**Sus scrofa influenza virus NS1A binding protein (IVNS1ABP)**

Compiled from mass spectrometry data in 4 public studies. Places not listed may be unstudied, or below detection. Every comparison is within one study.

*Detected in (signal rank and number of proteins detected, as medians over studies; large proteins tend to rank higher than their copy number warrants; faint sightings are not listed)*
  granulosa cells — rank 1800 of 4300 (1 study)
  longissimus dorsi muscle — rank 2400 of 5100 (1 study)
  left ventricle — rank 3200 of 5000 (1 study)
  pancreatic ductal organoids — rank 4700 of 8300 (1 study)

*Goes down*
  6 months vs 0 months old, large-body Lijiang pigs — longissimus dorsi muscle of large-body Lijiang pigs — quantified only in large 0 mo (n=3)